# STARD3 N-terminal-like protein (Stard3nl) in Mus musculus

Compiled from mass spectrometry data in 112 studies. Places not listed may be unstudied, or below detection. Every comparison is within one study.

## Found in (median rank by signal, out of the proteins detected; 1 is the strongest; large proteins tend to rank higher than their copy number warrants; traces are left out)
• splenic red pulp macrophages: rank 1600 of 6400 (1 study)
• microglia: rank 2000 of 6300 (7 studies, 790 to 4600)
• peritoneal macrophages: rank 2200 of 6800 (1 study)
• forebrain excitatory neurons: rank 1900 of 4700 (1 study)
• bone marrow-derived macrophages: rank 2300 of 6200 (5 studies, 1700 to 2800)
• primary neurons: rank 2900 of 9200 (1 study)
• cultured microglia: rank 2700 of 7000 (1 study)
• podocytes: rank 2900 of 7400 (1 study)
• spinal cord macrophages: rank 3100 of 8400 (1 study)
• dorsal root ganglion: rank 3200 of 7900 (3 studies, 2700 to 4100)
• cardiac outflow tract: rank 2800 of 6200 (1 study)
• pancreatic cancer cells: rank 3100 of 7100 (1 study)
• hippocampal neurons: rank 3300 of 7300 (2 studies, 2500 to 4000)
• cortex: rank 3100 of 6700 (1 study)
• sciatic nerve: rank 3400 of 7100 (2 studies, 3400 to 3500)
• small intestine epithelium: rank 2900 of 4900 (1 study)
• Paneth cells: rank 2800 of 4600 (1 study)
• kidney tubules: rank 3300 of 6100 (2 studies, 3000 to 3500)
• Paneth cells (Mus musculus with Salmonella enterica): rank 2900 of 4600 (1 study)
• hepatoma cells: rank 4000 of 8600 (1 study)
• cortical neurons: rank 3600 of 6500 (4 studies, 1800 to 4300)
• J774A.1 cells: rank 3400 of 5900 (1 study)
• RAW264.7 cells: rank 3500 of 5700 (2 studies, 3000 to 4100)
• spermatogonia: rank 4000 of 7300 (1 study)
• CD8 T cells: rank 3900 of 6900 (4 studies, 3300 to 4200)
• embryonic fibroblasts: rank 4100 of 7600 (6 studies, 3200 to 6000)
• cerebral cortex: rank 4000 of 7100 (2 studies)
• tenocytes: rank 3800 of 6200 (1 study)
• embryonic stem cells: rank 3900 of 6600 (4 studies, 3400 to 4700)
• testis: rank 4100 of 7200 (1 study)
• MutuDC cells: rank 3900 of 6400 (1 study)
• CD4+ T cells: rank 4200 of 7400 (3 studies, 4000 to 4800)
• liver: rank 4600 of 8600 (3 studies, 4400 to 5500)
• hypothalamus: rank 4100 of 6700 (4 studies, 2400 to 4900)
• spleen: rank 4700 of 8300 (3 studies, 4700 to 6000)
• NIH-3T3 cells: rank 4300 of 6800 (2 studies, 3900 to 4600)
• bone marrow inflammatory monocytes: rank 4200 of 6700 (1 study)
• kidney: rank 4300 of 6700 (4 studies, 3900 to 7300)
• liver sinusoidal endothelial cells: rank 4200 of 6500 (1 study)
• ileum: rank 4100 of 6100 (1 study)
• BV-2 cells: rank 4700 of 8100 (1 study)
• gonadal white adipocytes: rank 4600 of 7600 (1 study)
• colon: rank 4800 of 8200 (2 studies, 4600 to 4900)
• γδT17 cells: rank 4100 of 6100 (1 study)
• hippocampus: rank 4400 of 6800 (5 studies, 3200 to 5000)
• fibroblasts: rank 4800 of 7900 (1 study)
• IMG microglial cells: rank 4800 of 7700 (2 studies, 4100 to 5400)
• brain: rank 4800 of 7700 (6 studies, 4200 to 7400)
• lung: rank 5400 of 9100 (3 studies, 3000 to 5500)
• C2C12 cells: rank 4800 of 7200 (1 study)
• spermatocytes: rank 4800 of 7000 (1 study)
• kidney glomerulus: rank 5500 of 8800 (1 study)
• forebrain: rank 5200 of 7600 (1 study)
• retina: rank 5300 of 7700 (1 study)
• thymus: rank 5500 of 8000 (1 study)

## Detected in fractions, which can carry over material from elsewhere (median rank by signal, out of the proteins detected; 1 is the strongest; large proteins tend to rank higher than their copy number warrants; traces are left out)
• lung, extracellular vesicles: rank 440 of 3600 (1 study)
• bone marrow, membranes: rank 2300 of 8500 (1 study)

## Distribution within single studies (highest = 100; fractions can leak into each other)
• microglia 100, cultured microglia 60, BV-2 cells 17
• dorsal root ganglion 100, dorsal spinal cord 58, sciatic nerve 56, paw skin 15
• fractions of 4T1 cells: motile vesicles 100, blebbisomes 65, 2800 g pellet 48, small extracellular vesicles 47, down to large extracellular vesicles 24

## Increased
• CD3/CD28 activation for 48 h vs non-stimulated, empty vector, in primary CD4+ T cells from mice transduced with an empty vector: 1.6× (n=4)
• 50 nM rapamycin (40 h) vs DMSO in Elp3 knockout cells, in mouse EPP2 pancreatic cancer cells with doxycycline-induced Cas9: 2.1× (n=5)
• differentiated enterocyte-like state (Wnt inhibition with IWP-2) vs crypt-like state (Wnt stimulation with CHIR99021), in mini-gut organoids grown from mouse Lgr5+ intestinal stem cells in Matrigel: 1.7× (n=3)
• differentiated (Wnt inhibition, IWP-2) vs crypt-like (Wnt stimulation, CHIR99021), in mini-gut organoids grown in Matrigel from mouse Lgr5+ intestinal stem cells: 1.7× (n=3)
• IgE and IL-4 vs untreated, in cultured primary mouse mast cells: 1.7× (n=4)
• Cln3Δex7/8 homozygous vs control, at 3 months of age, in acutely isolated (CD11b MACS) microglia from mice: 1.7× (n=5)
• zygotene vs leptotene spermatocytes, in sorted male germ cells from mouse testis: 1.5× (n=3)
• 4 weeks vs 1 week of age, in spleen of C57BL/6J mice: 1.8× (n=10)

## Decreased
• LPS + IL-4 stimulation vs naive, in primary B cells from mouse lymph nodes, activated in culture: 2.2× (n=3)
• anti-IgM + anti-CD40 (40 h) vs naive, in B cells purified from lymph nodes of adult C57BL/6 mice: 1.8× (n=3)
• anti-IgM + anti-CD40 + IL-4 (40 h) vs naive, in B cells purified from lymph nodes of adult C57BL/6 mice: 1.6× (n=3)
• anti-IgM + IL-4 (40 h) vs naive, in B cells purified from lymph nodes of adult C57BL/6 mice: 1.7× (n=3)
• adenine-induced chronic kidney disease vs control diet, both vehicle-treated, in tibial bone marrow of adult male C57BL/6JCrl mice: 2.1× (n=5)
• 4 weeks vs 1 week of age, in brain of C57BL/6J mice: 2.4× (n=9)
• T-cadherin siRNA vs control siRNA, in C2C12 mouse myotubes: 1.8× (n=4)
• FOXK1 overexpression vs empty vector, both activated with CD3/CD28 for 48 h, in primary CD4+ T cells from mice transduced with a Foxk1 vector vs primary CD4+ T cells from mice transduced with an empty vector: 1.6× (n=4)
• late 1-cell embryos vs MII oocytes, in late 1-cell embryos of B6D2F1 mice vs metaphase II oocytes of B6D2F1 mice: 2× (n=2)
• treated vs untreated, in proximal colon of mice: 1.6× (n=8)
• early pachytene vs zygotene spermatocytes, in sorted male germ cells from mouse testis: 1.6× (n=3)

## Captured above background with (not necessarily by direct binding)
• Advillin-Cre TurboID vs Cre-negative control, both given biotin water, in streptavidin pull-downs from L3-L5 dorsal root ganglia of adult mice fed biotin water: quantified only in TurboID neurons (n=8)
• LysoTag lysosome IP vs mock IP, wild-type VPS35, in anti-HA pull-downs from immortalized mouse embryonic fibroblasts: 35× (n=6)
• LysoTag lysosome IP vs mock IP, VPS35 D620N, in anti-HA pull-downs from immortalized mouse embryonic fibroblasts: 50× (n=6)
• LysoTag lysosome IP vs mock IP, in anti-HA pull-downs from homozygous VPS35 D620N knock-in mouse embryonic fibroblasts: 23× (n=6)
• TMEM192-3xHA Lyso-IP vs TMEM192-2xFlag control IP, in lysosomal immunoprecipitates from doxycycline-inducible Cas9 mouse embryonic fibroblasts expressing TMEM192 tags: 3.1× (n=4)
• LysoTag (L+) lysosome IP vs control (L-) IP, in lysosome immunoprecipitates from liver of adult mice: 61× (n=3)
• TMEM192-3xHA anti-HA LysoIP vs untagged background, cells without human APOE, in anti-HA lysosome immunoprecipitates from mouse Neuro-2a neuroblastoma cells: 13000× (n=3)
• TMEM192-3xHA anti-HA LysoIP vs untagged background, cells expressing human APOE3, in anti-HA lysosome immunoprecipitates from mouse Neuro-2a neuroblastoma cells: 24000× (n=3)
• TMEM192-3xHA anti-HA LysoIP vs untagged background, cells expressing human APOE4, in anti-HA lysosome immunoprecipitates from mouse Neuro-2a neuroblastoma cells: 140× (n=3)

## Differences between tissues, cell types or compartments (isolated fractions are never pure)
• MoVes vs small EVs, in extracellular vesicles from mouse 4T1 breast cancer cells: 2.3× higher (n=3)
• MoVes vs large EVs, in extracellular vesicles from mouse 4T1 breast cancer cells: 3.7× higher (n=3)
• dorsal spinal cord vs dorsal root ganglia, in Mus musculus: 1.6× lower (n=6)

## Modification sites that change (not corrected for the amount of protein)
• S193 phosphorylation (Q9DCI3): chronic insulin vs untreated, both insulin-stimulated, in mouse 3T3-L1 adipocytes differentiated in culture: 1.9× lower (n=4)
• S214 phosphorylation (Q9DCI3): MEK inhibitor vs DMSO, in mouse Ba/F3 pro-B cells expressing JAK2 V617F: 16× higher (n=4)
• S214 phosphorylation (Q9DCI3): 30 min of epiblast-like cell induction vs untreated, in mouse embryonic stem cells (E14TG2a) differentiated towards epiblast-like cells: 6.1× lower (n=4)
• S218 phosphorylation (Q9DCI3): MEK inhibitor vs DMSO, in mouse Ba/F3 pro-B cells expressing JAK2 V617F: 15× higher (n=4)
• S218 phosphorylation (Q9DCI3): 30 min of epiblast-like cell induction vs untreated, in mouse embryonic stem cells (E14TG2a) differentiated towards epiblast-like cells: 6.9× lower (n=4)
• S218 phosphorylation (Q9DCI3): 6 h of epiblast-like cell induction vs untreated, in mouse embryonic stem cells (E14TG2a) differentiated towards epiblast-like cells: 13× lower (n=4)
• S218 phosphorylation (Q9DCI3): 24 h of epiblast-like cell induction vs untreated, in mouse embryonic stem cells (E14TG2a) differentiated towards epiblast-like cells: 9.8× lower (n=4)
• S218 phosphorylation (Q9DCI3): 72 h of epiblast-like cell induction vs untreated, in mouse embryonic stem cells (E14TG2a) differentiated towards epiblast-like cells: 6.9× lower (n=4)
• S39 phosphorylation (Q9DCI3): chronic insulin vs untreated, both insulin-stimulated, in mouse 3T3-L1 adipocytes differentiated in culture: 1.6× lower (n=4)
• S39 phosphorylation (Q9DCI3): dexamethasone vs untreated, both insulin-stimulated, in mouse 3T3-L1 adipocytes differentiated in culture: 2× lower (n=4)
• S39 phosphorylation (Q9DCI3): dexamethasone vs untreated, both unstimulated, in mouse 3T3-L1 adipocytes differentiated in culture: 2.4× lower (n=4)
• S39 phosphorylation (Q9DCI3): 32 °C vs 37 °C, both in 350 mOsm/l medium, in quiescent primary lung fibroblasts from mice, grown to confluence in culture: 1.8× lower (n=2)